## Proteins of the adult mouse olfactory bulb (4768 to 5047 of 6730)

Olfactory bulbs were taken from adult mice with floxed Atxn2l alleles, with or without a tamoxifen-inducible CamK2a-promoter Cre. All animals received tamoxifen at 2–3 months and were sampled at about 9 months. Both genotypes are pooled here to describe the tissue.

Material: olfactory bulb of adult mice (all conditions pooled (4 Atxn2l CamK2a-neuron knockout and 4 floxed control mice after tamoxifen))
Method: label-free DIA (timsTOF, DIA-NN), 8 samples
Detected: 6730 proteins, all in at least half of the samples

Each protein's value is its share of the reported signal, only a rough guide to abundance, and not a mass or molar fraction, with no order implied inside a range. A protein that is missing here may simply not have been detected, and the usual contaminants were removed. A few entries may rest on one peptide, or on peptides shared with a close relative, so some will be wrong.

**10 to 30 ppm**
gene_name,description,matched_species
ABCC8,,
ACSL5,,
ADAL,,
AKTIP,,
ALDH3B1,,
ALKBH3,,
AMIGO1,,
AMOTL1,,
ANAPC2,,
ANO3,,
AQR,,
ARC,,
ARHGAP20,,
ARID4B,,
ARMC6,,
BACE1,,
BAG2,,
BBS7,,
BCAT2,,
BCL2L1,,
BLOC1S1,,
BLTP3B,,
BORCS6,,
BRAP,,
BRD2,,
BRD8,,
BRINP2,,
C1orf43,,
C2orf69,,
C2orf72,,
CASKIN2,,
CAVIN3,,
CBFB,,
Ccdc127,CC127 protein,Chionis minor
CCDC134,Coiled-coil domain-containing protein 134 isoform X2,Carlito syrichta
CCDC149,Coiled-coil domain containing 149,Naja naja
CCDC28A,,
CCDC85B,,
CCDC86,,
CDK13,,
CHRM2,,
CNIH2,,
CNOT11,,
COL6A2,,
CPSF1,,
CPSF4,,
CRADD,,
CREBBP,,
CRH,,
CXXC1,,
DAB2,,
DAP3,,
DARS2,,
DAXX,,
DCAF6,,
DCUN1D4,,
DENND4C,,
DGCR8,,
DHRS7B,,
DHX36,,
DIMT1,,
DIPK2A,,
DOC2B,,
EDEM3,,
EFNB3,,
EIF4E2,,
EIF4ENIF1,,
ELP1,,
EML6,,
EPHA5,,
ERAP1,,
ERBB4,,
FADS2,,
FAM20B,,
FBLN2,,
FIG4,,
FKBP10,,
FKBP5,,
FLRT1,,
FOXK1,,
FOXK2,,
FOXO3,,
GALNT13,,
GAS2L1,,
GDPD1,,
GNE,,
GOLGA4,,
GOLGA7B,,
GPATCH11,,
GRIK3,,
GRK5,,
GTF2A1,,
GTF3C1,,
GTF3C2,,
HAPLN4,,
HBS1L,,
HDAC3,,
HECA,,
HERC2,,
HPF1,,
HS6ST2,,
HSPA14,,
HSPB8,,
IFT140,,
IGKV4-1,,
INSYN2A,,
INTS9,,
IPO4,,
ISLR2,,
ITGB5,,
JAK2,,
KBTBD7,,
KCNC1,,
KCNH1,,
KCNH2,,
KCNJ6,,
KEAP1,,
KIAA0930,Uncharacterized protein KIAA0930 homolog isoform X3,Ursus maritimus
LARP4B,,
LARP6,,
LGMN,,
LRRFIP1,,
LRRN1,,
LRRTM4,,
MAOA,,
MAP3K13,,
MAPK8IP2,,
MEN1,,
MIB2,,
MIEF1,,
MIF4GD,,
MINDY3,,
MLYCD,,
MOB2,,
MOG,,
MORF4L1,,
MPPED2,,
MRE11,,
MRPL17,,
MRPS6,,
MRPS7,,
MSH2,,
MTERF2,,
MTIF2,,
MTMR3,,
MTR,,
MTSS1,,
MYO5B,,
NAB1,,
NAPEPLD,,
NASP,,
NAT1,,
NAV3,,
NCOR1,,
NELFCD,,
NEURL1B,,
NFIA,,
NFKB1,,
NFYC,,
NGFR,,
NINJ1,,
NOL4,,
NOP14,,
NOS3,,
NPRL2,,
NR2C2,,
NUB1,,
NXPH1,,
OLFM3,,
PALMD,,
PANX1,,
PCDHGC3,,
PDCL,,
PDE12,,
PHAX,,
PHF2,,
PHF20L1,,
PI4KB,,
PKN2,,
PLPPR2,,
PNPLA8,,
POFUT2,,
PORCN,,
PREX2,,
PRICKLE1,,
PRKCZ,,
PRNP,,
PSD2,,
PSME4,,
PTGS1,,
PTPN3,,
PTPRE,,
PTPRT,,
PXK,,
RABEP2,,
RAI1,,
RAI14,,
RASGRP1,,
RAVER1,,
RCBTB1,,
RELN,,
RFX3,,
RGS8,,
RICTOR,,
RIN1,,
RND2,,
RNF146,,
RPIA,,
S100Z,,
SAMSN1,,
SARDH,,
SCFD2,,
SEMA6D,,
SGSM2,,
SH2D3C,,
SIRT5,,
SLC20A1,,
SLC25A15,,
SLC25A24,,
SLC43A2,,
SLC9A7,,
SLITRK5,,
SMG9,,
SNAP23,,
SNX13,,
SOS1,,
SOWAHC,,
SOX5,,
SP2,,
SP8,,
SPECC1L,,
SPOCK3,,
SSBP2,,
STXBP2,,
SUN2,,
SYF2,,
TACO1,,
TBL2,,
TCAF1,,
TCEAL1,,
TDG,,
TFCP2,,
TGFBI,,
THRA,,
tmem145,Transmembrane protein 145 isoform X2,Carassius auratus
TMEM68,,
TMLHE,,
TOP3B,,
TPH1,,
TRAK1,,
TRAPPC13,,
TSPAN9,,
TTC8,,
UBE2J2,,
UBTD2,,
USP11,,
USP12,,
UXS1,,
VSTM2B,,
VSTM2L,,
WASF2,,
WDFY2,,
WIPF2,,
WWP2,,
ZMYM3,,
ZNF24,,
ZNF365,,
ZNF644,,
ZNF787,,
ZNF830,,
ZNRF1,,

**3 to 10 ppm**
ACP2
CYB5R2
DACT3
DNTTIP1
GFM2
PCNP
PCYT1A
RXRB
TECPR2